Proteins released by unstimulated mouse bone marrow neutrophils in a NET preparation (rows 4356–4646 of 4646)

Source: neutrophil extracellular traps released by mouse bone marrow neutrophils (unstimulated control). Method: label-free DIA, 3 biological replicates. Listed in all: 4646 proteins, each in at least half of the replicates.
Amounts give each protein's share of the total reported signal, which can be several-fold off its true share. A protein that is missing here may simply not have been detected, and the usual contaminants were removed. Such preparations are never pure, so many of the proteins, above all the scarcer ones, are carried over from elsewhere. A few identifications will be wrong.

4356. Fchsd1, F-BAR and double SH3 domains protein 1  3.3 ppm, usual location: cytoplasm and perikaryon
4357. Fanci, Fanconi anemia group I protein homolog  3.3 ppm, usual location: nucleus and cytoplasm
4358. Pnisr, Arginine/serine-rich protein PNISR  3.3 ppm, usual location: nucleus
4359. Cfi, Complement factor I  3.3 ppm, usual location: secreted and extracellular space
4360. Ergic1, Endoplasmic reticulum-Golgi intermediate compartment protein 1  3.3 ppm, usual location: endoplasmic reticulum and Golgi
4361. Agtpbp1, Cytosolic carboxypeptidase 1  3.3 ppm, usual location: cytoplasm and cytosol
4362. Gcfc2, Intron Large complex component GCFC2  3.3 ppm, usual location: nucleus and nucleoplasm
4363. Ascc2, Activating signal cointegrator 1 complex subunit 2  3.3 ppm, usual location: nucleus
4364. Msl3, MSL complex subunit 3  3.3 ppm, usual location: nucleus
4365. Kdm6a, Lysine-specific demethylase 6A  3.2 ppm, usual location: nucleus
4366. Lin54, Protein lin-54 homolog  3.2 ppm, usual location: nucleus
4367. Mia3, Transport and Golgi organization protein 1 homolog  3.2 ppm, usual location: endoplasmic reticulum
4368. Ddx41, Probable ATP-dependent RNA helicase DDX41  3.2 ppm, usual location: nucleus and cytoplasm
4369. Nccrp1, F-box only protein 50  3.2 ppm, usual location: cytoplasm
4370. Cfap418, Cilia- and flagella-associated protein 418  3.2 ppm, usual location: cytoplasm and photoreceptor inner segment
4371. Cdc42bpg, Serine/threonine-protein kinase MRCK gamma  3.2 ppm, usual location: cytoplasm
4372. Resf1, Retroelement silencing factor 1  3.2 ppm, usual location: nucleus
4373. Ttc7a, Tetratricopeptide repeat protein 7A  3.2 ppm, usual location: cytoplasm and cell membrane
4374. Tmem167a, Protein kish-A  3.2 ppm, usual location: Golgi
4375. Tyrobp, TYRO protein tyrosine kinase-binding protein  3.2 ppm, usual location: cell membrane
4376. Ybx3, Y-box-binding protein 3  3.2 ppm, usual location: cytoplasm and nucleus
4377. Mia2, Melanoma inhibitory activity protein 2  3.2 ppm, usual location: endoplasmic reticulum
4378. RO60, RNA-binding protein Ro60  3.2 ppm, usual location: cytoplasm
4379. Gbp2, Guanylate-binding protein 2  3.1 ppm, usual location: cytoplasmic vesicle membrane and Golgi
4380. Ube2o, (E3-independent) E2 ubiquitin-conjugating enzyme UBE2O  3.1 ppm, usual location: cytoplasm and nucleus
4381. Ldah, Lipid droplet-associated hydrolase  3.1 ppm, usual location: lipid droplet and endoplasmic reticulum
4382. Pex7, Peroxisomal targeting signal 2 receptor  3.1 ppm, usual location: cytoplasm and cytosol
4383. Ap5s1, AP-5 complex subunit sigma-1  3.1 ppm, usual location: cytoplasm and cytosol
4384. Nsun6, tRNA (cytosine(72)-C(5))-methyltransferase NSUN6  3.1 ppm, usual location: cytoplasm
4385. Aldob, Fructose-bisphosphate aldolase B  3.1 ppm, usual location: cytoplasm and cytosol
4386. Mix23, Protein MIX23  3.1 ppm
4387. Phf6, PHD finger protein 6  3.1 ppm, usual location: nucleus and nucleolus
4388. Atn1, Atrophin-1  3.1 ppm, usual location: cytoplasm and perinuclear region
4389. Phip, PH-interacting protein  3.1 ppm, usual location: nucleus
4390. Vps37b, Vacuolar protein sorting-associated protein 37B  3.1 ppm, usual location: late endosome membrane
4391. Ercc2, General transcription and DNA repair factor IIH helicase subunit XPD  3.1 ppm, usual location: nucleus and cytoplasm
4392. Wdfy1, WD repeat and FYVE domain-containing protein 1  3 ppm, usual location: early endosome
4393. Whr1, Winged helix repair factor 1  3 ppm, usual location: nucleus
4394. Ints6l, Integrator complex subunit 6-like  3 ppm
4395. Dnajc1, DnaJ homolog subfamily C member 1  3 ppm, usual location: endoplasmic reticulum and nucleus
4396. Ccnl2, Cyclin-L2  3 ppm, usual location: nucleus and nucleoplasm
4397. Sec11c, Signal peptidase complex catalytic subunit SEC11C  3 ppm, usual location: endoplasmic reticulum
4398. Terf2, Telomeric repeat-binding factor 2  3 ppm, usual location: nucleus and chromosome
4399. Nup107, Nuclear pore complex protein Nup107  3 ppm, usual location: nucleus and nuclear pore complex
4400. Dgka, Diacylglycerol kinase alpha  3 ppm, usual location: cytoplasm and cytosol
4401. Nipsnap2, Protein NipSnap homolog 2  2.9 ppm, usual location: mitochondrion and cytoplasm
4402. Rap2a, Ras-related protein Rap-2a  2.9 ppm, usual location: midbody and cell projection
4403. Zc3hc1, Zinc finger C3HC-type protein 1  2.9 ppm, usual location: nucleus
4404. Gstm2, Glutathione S-transferase Mu 2  2.9 ppm, usual location: cytoplasm
4405. Ap4m1, AP-4 complex subunit mu-1  2.9 ppm, usual location: Golgi and early endosome
4406. Ttc39b, Tetratricopeptide repeat protein 39B  2.9 ppm
4407. Lrch3, DISP complex protein LRCH3  2.9 ppm, usual location: cytoplasm
4408. Znf668, Zinc finger protein 668  2.9 ppm, usual location: nucleus
4409. Il17ra, Interleukin-17 receptor A  2.9 ppm, usual location: cell membrane
4410. Tbc1d10a, TBC1 domain family member 10A  2.9 ppm, usual location: cell projection and microvillus
4411. Tdrd3, Tudor domain-containing protein 3  2.9 ppm, usual location: cytoplasm and nucleus
4412. Mitd1, MIT domain-containing protein 1  2.9 ppm, usual location: late endosome membrane and midbody
4413. Fiz1, Flt3-interacting zinc finger protein 1  2.9 ppm, usual location: cytoplasm and nucleus
4414. Golt1b, Vesicle transport protein GOT1B  2.8 ppm, usual location: Golgi
4415. Pgam5, Serine/threonine-protein phosphatase PGAM5, mitochondrial  2.8 ppm, usual location: mitochondrion
4416. Tomm70, Mitochondrial import receptor subunit TOM70  2.8 ppm, usual location: mitochondrion
4417. Mdn1, Midasin  2.8 ppm
4418. Bop1, Ribosome biogenesis protein BOP1  2.8 ppm, usual location: nucleus and nucleolus
4419. Kat6a, Histone acetyltransferase KAT6A  2.8 ppm, usual location: nucleus and nucleolus
4420. Itprip, Inositol 1,4,5-trisphosphate receptor-interacting protein  2.8 ppm, usual location: cell membrane and nucleus
4421. Pycr2, Pyrroline-5-carboxylate reductase 2  2.8 ppm, usual location: cytoplasm and mitochondrion
4422. Bcr, Breakpoint cluster region protein  2.8 ppm, usual location: postsynaptic density and cell projection
4423. Tgfbrap1, Transforming growth factor-beta receptor-associated protein 1  2.8 ppm, usual location: cytoplasm and early endosome
4424. Focad, Focadhesin  2.8 ppm, usual location: cell junction and focal adhesion
4425. Ndufs3, NADH dehydrogenase [ubiquinone] iron-sulfur protein 3, mitochondrial  2.8 ppm, usual location: mitochondrion
4426. C1rl, Complement C1r subcomponent-like protein  2.8 ppm, usual location: secreted
4427. Ap4e1, AP-4 complex subunit epsilon-1  2.8 ppm, usual location: Golgi
4428. Txlng, Gamma-taxilin  2.8 ppm, usual location: nucleus and cytoplasm
4429. Usp48, Ubiquitin carboxyl-terminal hydrolase 48  2.8 ppm, usual location: cytoplasm and nucleus
4430. Setdb1, Histone-lysine N-methyltransferase SETDB1  2.8 ppm, usual location: nucleus and chromosome
4431. Akap9, A-kinase anchor protein 9  2.7 ppm, usual location: Golgi and cytoplasm
4432. Pus7, Pseudouridylate synthase 7 homolog  2.7 ppm, usual location: nucleus
4433. Uck1, Uridine-cytidine kinase 1  2.7 ppm
4434. Atp9b, Probable phospholipid-transporting ATPase IIB  2.7 ppm, usual location: Golgi
4435. Ccnl1, Cyclin-L1  2.7 ppm, usual location: nucleus and nucleoplasm
4436. Afdn, Afadin  2.7 ppm, usual location: cell junction and adherens junction
4437. Jaml, Junctional adhesion molecule-like  2.7 ppm, usual location: cell membrane and cell junction
4438. Aldh18a1, Delta-1-pyrroline-5-carboxylate synthase  2.7 ppm, usual location: mitochondrion
4439. Fra10ac1, Protein FRA10AC1 homolog  2.7 ppm, usual location: nucleus
4440. Agap3, Arf-GAP with GTPase, ANK repeat and PH domain-containing protein 3  2.7 ppm, usual location: cytoplasm
4441. Nbn, Nibrin  2.7 ppm, usual location: nucleus and chromosome
4442. 5031439G07Rik, RIKEN cDNA 5031439G07 gene  2.7 ppm
4443. Tpmt, Thiopurine S-methyltransferase  2.7 ppm, usual location: cytoplasm
4444. Cdk13, Cyclin-dependent kinase 13  2.7 ppm, usual location: nucleus
4445. Alox12, Polyunsaturated fatty acid lipoxygenase ALOX12  2.7 ppm, usual location: cytoplasm and cytosol
4446. Aff1, AF4/FMR2 family member 1  2.6 ppm, usual location: nucleus
4447. Pi4kb, Phosphatidylinositol 4-kinase beta  2.6 ppm, usual location: endomembrane system and mitochondrion
4448. Ube3c, Ubiquitin-protein ligase E3C  2.6 ppm
4449. Nfic, Nuclear factor 1 C-type  2.6 ppm, usual location: nucleus
4450. Acp3, Prostatic acid phosphatase  2.6 ppm, usual location: secreted and cell membrane
4451. Heatr5a, HEAT repeat-containing protein 5A  2.6 ppm
4452. Scaf1, Splicing factor, arginine/serine-rich 19  2.6 ppm, usual location: nucleus
4453. Pitpnc1, Cytoplasmic phosphatidylinositol transfer protein 1  2.6 ppm, usual location: cytoplasm and nucleus
4454. Zfyve16, Zinc finger FYVE domain-containing protein 16  2.6 ppm, usual location: cytoplasm and early endosome membrane
4455. Bmp2k, BMP-2-inducible protein kinase  2.6 ppm, usual location: nucleus
4456. Rad9a, Cell cycle checkpoint control protein RAD9A  2.6 ppm, usual location: nucleus
4457. A530064D06Rik, Plasmacytoid dendritic cell-specific receptor  2.6 ppm
4458. Itfg2, KICSTOR complex protein ITFG2  2.6 ppm, usual location: lysosome
4459. Atrn, Attractin  2.6 ppm, usual location: cell membrane
4460. Gtf3c5, General transcription factor 3C polypeptide 5  2.6 ppm, usual location: nucleus
4461. Spg11, Spatacsin  2.5 ppm, usual location: cytoplasm and cytosol
4462. Pik3ca, Phosphatidylinositol 4,5-bisphosphate 3-kinase catalytic subunit alpha isoform  2.5 ppm
4463. Col11a2, Collagen alpha-2(XI) chain  2.5 ppm, usual location: secreted and extracellular space
4464. Men1, Menin  2.5 ppm, usual location: nucleus
4465. Pitrm1, Presequence protease, mitochondrial  2.5 ppm, usual location: mitochondrion
4466. Trappc6a, Trafficking protein particle complex subunit 6A  2.5 ppm, usual location: Golgi and endoplasmic reticulum
4467. Tnfrsf26, Tumor necrosis factor receptor superfamily member 26  2.5 ppm, usual location: membrane
4468. Kctd8, BTB/POZ domain-containing protein KCTD8  2.5 ppm, usual location: presynaptic cell membrane and postsynaptic cell membrane
4469. Nomo1, BOS complex subunit NOMO1  2.5 ppm, usual location: endoplasmic reticulum
4470. Acad8, Isobutyryl-CoA dehydrogenase, mitochondrial  2.5 ppm, usual location: mitochondrion
4471. Dsn1, Kinetochore-associated protein DSN1 homolog  2.5 ppm, usual location: nucleus and chromosome
4472. Prdm10, PR domain zinc finger protein 10  2.5 ppm, usual location: nucleus
4473. Pofut2, GDP-fucose protein O-fucosyltransferase 2  2.5 ppm, usual location: endoplasmic reticulum and Golgi
4474. Kmt5c, Histone-lysine N-methyltransferase KMT5C  2.5 ppm, usual location: nucleus and chromosome
4475. Clec2d, C-type lectin domain family 2 member D  2.5 ppm, usual location: cell membrane
4476. Ifit3, Interferon-induced protein with tetratricopeptide repeats 3  2.5 ppm, usual location: cytoplasm and mitochondrion
4477. Nup188, Nucleoporin NUP188  2.4 ppm, usual location: nucleus and nuclear pore complex
4478. Cdk5rap3, CDK5 regulatory subunit-associated protein 3  2.4 ppm, usual location: endoplasmic reticulum and cytoplasm
4479. Aim2, Interferon-inducible protein AIM2  2.4 ppm, usual location: cytoplasm and inflammasome
4480. Rasa1, RAS p21 protein activator 1  2.4 ppm
4481. Nlrx1, NLR family member X1  2.4 ppm, usual location: mitochondrion
4482. Rnf169, E3 ubiquitin-protein ligase RNF169  2.4 ppm, usual location: chromosome and nucleus
4483. Flcn, Folliculin  2.4 ppm, usual location: lysosome and cytoplasm
4484. Actn2, Alpha-actinin-2  2.4 ppm, usual location: cytoplasm and myofibril
4485. Zmym2, Zinc finger MYM-type protein 2  2.4 ppm, usual location: nucleus
4486. Osgin1, Oxidative stress-induced growth inhibitor 1  2.4 ppm, usual location: midbody
4487. Nfkbiz, NF-kappa-B inhibitor zeta  2.4 ppm, usual location: nucleus
4488. Nup153, Nuclear pore complex protein Nup153  2.3 ppm, usual location: nucleus and nuclear pore complex
4489. Tarbp1, tRNA (guanosine(18)-2'-O)-methyltransferase TARBP1  2.3 ppm
4490. Eif4e2, Eukaryotic translation initiation factor 4E type 2  2.3 ppm, usual location: cytoplasm and p-body
4491. Abhd12, Lysophosphatidylserine lipase ABHD12  2.3 ppm, usual location: endoplasmic reticulum and mitochondrion
4492. Smc6, Structural maintenance of chromosomes protein 6  2.3 ppm, usual location: nucleus and chromosome
4493. Man1c1, alpha-1,2-Mannosidase  2.2 ppm
4494. Cyp4f3, Cytochrome P450 4F3  2.2 ppm, usual location: endoplasmic reticulum and microsome membrane
4495. Tk1, Thymidine kinase, cytosolic  2.2 ppm, usual location: cytoplasm
4496. Akap12, A-kinase anchor protein 12  2.2 ppm, usual location: cytoplasm and cytoskeleton
4497. Unk, RING finger protein unkempt homolog  2.2 ppm, usual location: cytoplasm
4498. Notch1, Neurogenic locus notch homolog protein 1  2.2 ppm, usual location: cell membrane and late endosome membrane
4499. Parp2, Poly [ADP-ribose] polymerase 2  2.2 ppm, usual location: nucleus and chromosome
4500. Med24, Mediator of RNA polymerase II transcription subunit 24  2.2 ppm, usual location: nucleus
4501. Vps8, Vacuolar protein sorting-associated protein 8 homolog  2.2 ppm
4502. Rictor, Rapamycin-insensitive companion of mTOR  2.1 ppm, usual location: cell membrane and endoplasmic reticulum
4503. Mtr, Methionine synthase  2.1 ppm, usual location: cytoplasm
4504. Tnrc18, Trinucleotide repeat-containing gene 18 protein  2.1 ppm
4505. Atp2a1, Sarcoplasmic/endoplasmic reticulum calcium ATPase 1  2.1 ppm, usual location: endoplasmic reticulum and sarcoplasmic reticulum membrane
4506. Dstyk, Dual serine/threonine and tyrosine protein kinase  2.1 ppm, usual location: cytoplasm and cell membrane
4507. Ak1, Adenylate kinase isoenzyme 1  2.1 ppm, usual location: cytoplasm
4508. Angel2, Protein angel homolog 2  2.1 ppm
4509. Jmjd1c, Probable JmjC domain-containing histone demethylation protein 2C  2.1 ppm, usual location: nucleus
4510. Kif3b, Kinesin-like protein KIF3B  2.1 ppm, usual location: cytoplasm and cytoskeleton
4511. Ctnnb1, Catenin beta-1  2.1 ppm, usual location: cytoplasm and nucleus
4512. Rlim, E3 ubiquitin-protein ligase RLIM  2.1 ppm, usual location: nucleus
4513. L1cam, Neural cell adhesion molecule L1  2 ppm, usual location: cell membrane and cell projection
4514. Slc9a6, Sodium/hydrogen exchanger 6  2 ppm, usual location: endosome membrane and recycling endosome membrane
4515. Lin9, Protein lin-9 homolog  2 ppm, usual location: nucleus and nucleoplasm
4516. Galnt1, Polypeptide N-acetylgalactosaminyltransferase 1  2 ppm, usual location: Golgi and secreted
4517. Hirip3, HIRA-interacting protein 3  2 ppm, usual location: nucleus
4518. Rin2, Ras and Rab interactor 2  2 ppm, usual location: cytoplasm
4519. Kmt2b, Histone-lysine N-methyltransferase 2B  2 ppm, usual location: nucleus
4520. Mon1b, Vacuolar fusion protein MON1 homolog B  2 ppm
4521. Hps1, BLOC-3 complex member HPS1  1.9 ppm
4522. Pdia5, Protein disulfide-isomerase A5  1.9 ppm, usual location: endoplasmic reticulum
4523. Mif4gd, MIF4G domain-containing protein  1.9 ppm, usual location: cytoplasm and nucleus
4524. Kat2b, Histone acetyltransferase KAT2B  1.9 ppm, usual location: nucleus and cytoplasm
4525. Fam151b, Protein FAM151B  1.9 ppm
4526. Fxn, Frataxin, mitochondrial  1.9 ppm, usual location: mitochondrion and cytoplasm
4527. Icam2, Intercellular adhesion molecule 2  1.9 ppm, usual location: membrane and cell projection
4528. Atf2, Cyclic AMP-dependent transcription factor ATF-2  1.9 ppm, usual location: nucleus and cytoplasm
4529. Ctnnd1, Catenin delta-1  1.9 ppm, usual location: cell junction and adherens junction
4530. Kidins220, Kinase D-interacting substrate 220  1.9 ppm
4531. Cpt2, Carnitine O-palmitoyltransferase 2, mitochondrial  1.9 ppm, usual location: mitochondrion
4532. Trim41, E3 ubiquitin-protein ligase TRIM41  1.8 ppm, usual location: cytoplasm and nucleus
4533. Med21, Mediator of RNA polymerase II transcription subunit 21  1.8 ppm, usual location: nucleus
4534. Ncoa2, Nuclear receptor coactivator 2  1.8 ppm, usual location: nucleus
4535. Wdr45, WD repeat domain phosphoinositide-interacting protein 4  1.8 ppm, usual location: preautophagosomal structure and cytoplasm
4536. Prkag2, 5'-AMP-activated protein kinase subunit gamma-2  1.8 ppm
4537. Ptpn22, Tyrosine-protein phosphatase non-receptor type 22  1.8 ppm, usual location: cytoplasm
4538. Hmg20a, High mobility group protein 20A  1.8 ppm, usual location: nucleus
4539. Jun, Transcription factor Jun  1.8 ppm, usual location: nucleus
4540. Dhx34, Probable ATP-dependent RNA helicase DHX34  1.8 ppm
4541. Aldh1l1, Cytosolic 10-formyltetrahydrofolate dehydrogenase  1.7 ppm, usual location: cytoplasm and cytosol
4542. Klhl2, Kelch-like protein 2  1.7 ppm, usual location: cytoplasm and cytoskeleton
4543. Pik3r5, Phosphoinositide 3-kinase regulatory subunit 5  1.7 ppm, usual location: nucleus and cytoplasm
4544. Mefv, Pyrin  1.7 ppm, usual location: cytoplasm and cytoskeleton
4545. Grpel1, GrpE protein homolog 1, mitochondrial  1.7 ppm, usual location: mitochondrion
4546. Rnf220, E3 ubiquitin-protein ligase Rnf220  1.7 ppm, usual location: cytoplasm and nucleus
4547. Abca7, ATP-binding cassette sub-family A member 7  1.7 ppm, usual location: cell membrane and Golgi
4548. Scfd2, Sec1 family domain-containing protein 2  1.7 ppm
4549. Cenpc, Centromere protein C  1.7 ppm, usual location: nucleus and chromosome
4550. Fut8, Alpha-(1,6)-fucosyltransferase  1.7 ppm, usual location: Golgi
4551. Zfyve26, Zinc finger FYVE domain-containing protein 26  1.6 ppm, usual location: cytoplasm and cytoskeleton
4552. Lin37, Protein lin-37 homolog  1.6 ppm
4553. Pi4k2a, Phosphatidylinositol 4-kinase type 2-alpha  1.6 ppm, usual location: Golgi and membrane raft
4554. Klhl6, Kelch-like protein 6  1.6 ppm
4555. Nmes1, Normal mucosa of esophagus-specific gene 1 protein  1.6 ppm, usual location: nucleus
4556. Qtrt2, Queuine tRNA-ribosyltransferase accessory subunit 2  1.6 ppm, usual location: cytoplasm and mitochondrion
4557. Tnk2, Activated CDC42 kinase 1  1.6 ppm, usual location: cell membrane and nucleus
4558. Soat1, Sterol O-acyltransferase 1  1.6 ppm, usual location: endoplasmic reticulum
4559. Ogfod1, Prolyl 3-hydroxylase OGFOD1  1.6 ppm, usual location: cytoplasm and nucleus
4560. Mcrs1, Microspherule protein 1  1.6 ppm, usual location: nucleus and nucleolus
4561. Gfod1, Glucose-fructose oxidoreductase domain-containing protein 1  1.6 ppm, usual location: secreted
4562. Idnk, Probable gluconokinase  1.6 ppm
4563. Taf8, Transcription initiation factor TFIID subunit 8  1.6 ppm, usual location: nucleus and cytoplasm
4564. Ap5z1, AP-5 complex subunit zeta-1  1.6 ppm, usual location: cytoplasm and nucleus
4565. Timeless, Protein timeless homolog  1.6 ppm, usual location: nucleus and chromosome
4566. Lrrc25, Leucine-rich repeat-containing protein 25  1.5 ppm, usual location: membrane and cytoplasm
4567. Tns1, Tensin-1  1.5 ppm, usual location: cell surface and cell junction
4568. Relb, Transcription factor RelB  1.5 ppm, usual location: nucleus and cytoplasm
4569. Ankrd49, Ankyrin repeat domain-containing protein 49  1.5 ppm, usual location: nucleus
4570. Cpd, Carboxypeptidase D  1.5 ppm, usual location: cell membrane
4571. Fcgr2, Low affinity immunoglobulin gamma Fc region receptor II  1.5 ppm, usual location: cell membrane and cytoplasm
4572. Micall1, MICAL-like protein 1  1.5 ppm, usual location: recycling endosome membrane and late endosome membrane
4573. Poglut2, Protein O-glucosyltransferase 2  1.5 ppm, usual location: endoplasmic reticulum
4574. Elf1, ETS-related transcription factor Elf-1  1.4 ppm, usual location: nucleus
4575. Ncor2, Nuclear receptor corepressor 2  1.4 ppm, usual location: nucleus
4576. Cant1, Soluble calcium-activated nucleotidase 1  1.4 ppm, usual location: endoplasmic reticulum and Golgi
4577. Hectd4, HECT domain E3 ubiquitin protein ligase 4  1.4 ppm
4578. Ark2n, Protein ARK2N  1.4 ppm, usual location: nucleus
4579. Btbd9, BTB/POZ domain-containing protein 9  1.4 ppm
4580. Prkd3, Serine/threonine-protein kinase D3  1.4 ppm, usual location: cytoplasm and membrane
4581. Asdurf, Asnsd1 upstream reading frame  1.4 ppm
4582. Acsl5, Long-chain-fatty-acid--CoA ligase 5  1.4 ppm, usual location: mitochondrion and endoplasmic reticulum
4583. Rnf34, E3 ubiquitin-protein ligase RNF34  1.4 ppm, usual location: cell membrane and endomembrane system
4584. Epc1, Enhancer of polycomb homolog 1  1.4 ppm, usual location: nucleus and cytoplasm
4585. Mcfd2, Multiple coagulation factor deficiency protein 2 homolog  1.4 ppm, usual location: endoplasmic reticulum and Golgi
4586. Trim30d, Tripartite motif-containing 30D  1.3 ppm
4587. Mms22l, Protein MMS22-like  1.3 ppm, usual location: nucleus and chromosome
4588. Rmdn1, Regulator of microtubule dynamics protein 1  1.3 ppm, usual location: cytoplasm and cytoskeleton
4589. Rala, Ras-related protein Ral-A  1.3 ppm, usual location: cell membrane and cleavage furrow
4590. Tap1, Antigen peptide transporter 1  1.3 ppm, usual location: endoplasmic reticulum
4591. Stk16, Serine/threonine-protein kinase 16  1.3 ppm, usual location: cytoplasm and perinuclear region
4592. Pccb, Propionyl-CoA carboxylase beta chain, mitochondrial  1.3 ppm, usual location: mitochondrion
4593. Akna, Microtubule organization protein AKNA  1.3 ppm, usual location: cytoplasm and cytoskeleton
4594. Gxylt1, Glucoside xylosyltransferase 1  1.3 ppm, usual location: membrane
4595. Ncln, BOS complex subunit NCLN  1.3 ppm, usual location: endoplasmic reticulum
4596. Ppan, Suppressor of SWI4 1 homolog  1.3 ppm, usual location: nucleus and nucleolus
4597. Golph3l, Golgi phosphoprotein 3-like  1.3 ppm, usual location: Golgi
4598. Inip, SOSS complex subunit C  1.2 ppm, usual location: nucleus
4599. Uvssa, UV-stimulated scaffold protein A  1.2 ppm, usual location: chromosome
4600. Mdc1, Mediator of DNA damage checkpoint protein 1  1.2 ppm, usual location: nucleus and chromosome
4601. Rbm47, RNA-binding protein 47  1.2 ppm, usual location: nucleus and cytoplasm
4602. Haus1, HAUS augmin-like complex subunit 1  1.2 ppm, usual location: cytoplasm and cytoskeleton
4603. Rbm28, RNA-binding protein 28  1.2 ppm, usual location: nucleus and nucleolus
4604. Banp, Protein BANP  1.2 ppm, usual location: nucleus and cytoplasm
4605. Mcee, Methylmalonyl-CoA epimerase, mitochondrial  1.2 ppm, usual location: mitochondrion
4606. Nrde2, Nuclear exosome regulator NRDE2  1.2 ppm, usual location: nucleus and nucleolus
4607. Rpl7l1, Large ribosomal subunit protein uL30-like 1  1.2 ppm
4608. Zfand3, AN1-type zinc finger protein 3  1.1 ppm
4609. Irs2, Insulin receptor substrate 2  1.1 ppm, usual location: cytoplasm and cytosol
4610. Isoc2a, Isochorismatase domain-containing protein 2A  1.1 ppm, usual location: cytoplasm and nucleus
4611. Hdac5, Histone deacetylase 5  1.1 ppm, usual location: nucleus and cytoplasm
4612. Gtf2h2, General transcription factor IIH subunit 2  1.1 ppm, usual location: nucleus
4613. Fscn1, Fascin  1.1 ppm, usual location: cytoplasm and cytosol
4614. Ing1, Inhibitor of growth protein 1  1.1 ppm, usual location: nucleus
4615. Usp34, Ubiquitin carboxyl-terminal hydrolase 34  1.1 ppm
4616. Cdc45, Cell division control protein 45 homolog  1.1 ppm, usual location: nucleus
4617. Znf276, Zinc finger protein 276  1.1 ppm, usual location: nucleus and chromosome
4618. Dusp12, Dual specificity protein phosphatase 12  1 ppm, usual location: nucleus and cytoplasm
4619. Pim1, Serine/threonine-protein kinase pim-1  1 ppm, usual location: cytoplasm and nucleus
4620. Gldc, Glycine dehydrogenase (decarboxylating), mitochondrial  0.99 ppm, usual location: mitochondrion
4621. Mapk8ip3, C-Jun-amino-terminal kinase-interacting protein 3  0.99 ppm, usual location: cytoplasm and Golgi
4622. Mgat2, Alpha-1,6-mannosyl-glycoprotein 2-beta-N-acetylglucosaminyltransferase  0.99 ppm, usual location: Golgi
4623. Carmil2, Capping protein, Arp2/3 and myosin-I linker protein 2  0.95 ppm, usual location: cytoplasm and cytoskeleton
4624. Vps13b, Intermembrane lipid transfer protein VPS13B  0.94 ppm, usual location: recycling endosome membrane and cytoplasmic vesicle
4625. Gpr107, Protein GPR107  0.93 ppm, usual location: cell membrane and Golgi
4626. Tada2b, Transcriptional adaptor 2B  0.88 ppm
4627. Lrrc14, Leucine-rich repeat-containing protein 14  0.83 ppm, usual location: cytoplasm
4628. Gpatch8, G patch domain-containing protein 8  0.82 ppm
4629. Ltbp1, Latent-transforming growth factor beta-binding protein 1  0.81 ppm, usual location: secreted and extracellular space
4630. Ttyh3, Protein tweety homolog 3  0.78 ppm, usual location: cell membrane
4631. Rc3h1, Roquin-1  0.76 ppm, usual location: cytoplasm and p-body
4632. Inpp5k, Inositol polyphosphate 5-phosphatase K  0.71 ppm, usual location: endoplasmic reticulum and cytoplasm
4633. Smox, Spermine oxidase  0.67 ppm, usual location: cytoplasm and nucleus
4634. Sdf4, 45 kDa calcium-binding protein  0.59 ppm, usual location: Golgi
4635. Wdr36, WD repeat domain 36  0.57 ppm
4636. Ddah1, N(G),N(G)-dimethylarginine dimethylaminohydrolase 1  0.55 ppm
4637. Ktn1, Kinectin  0.53 ppm, usual location: endoplasmic reticulum
4638. Rbl1, Retinoblastoma-like protein 1  0.49 ppm, usual location: nucleus
4639. Ifrd1, Interferon-related developmental regulator 1  0.45 ppm
4640. Cd180, CD180 antigen  0.38 ppm, usual location: cell membrane
4641. Akap11, A kinase (PRKA) anchor protein 11  0.36 ppm
4642. Snrk, SNF-related serine/threonine-protein kinase  0.36 ppm, usual location: nucleus
4643. Baiap2, BAR/IMD domain-containing adapter protein 2  0.34 ppm, usual location: cytoplasm and membrane
4644. Tubb3, Tubulin beta-3 chain  0.33 ppm, usual location: cytoplasm and cytoskeleton
4645. Acot2, Acyl-coenzyme A thioesterase 2, mitochondrial  0.31 ppm, usual location: mitochondrion
4646. Fbxo10, F-box only protein 10  0.29 ppm, usual location: cytoplasm